**Tb927.4.4700 – hypothetical protein, conserved, Trypanosoma brucei**

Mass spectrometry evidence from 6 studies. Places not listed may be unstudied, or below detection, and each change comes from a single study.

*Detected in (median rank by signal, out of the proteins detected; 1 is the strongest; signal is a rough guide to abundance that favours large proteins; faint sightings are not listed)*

• bloodstream form; no. 680 of 3900 (1 study)
• cultured cells; no. 730 of 3700 (4 studies, 510 to 1400)

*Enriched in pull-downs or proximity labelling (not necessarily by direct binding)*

• anti-GFP pull-downs from cryomilled Trypanosoma brucei cells | TbVPS23 pull-down vs untagged control pull-down | 5.5x (n=2)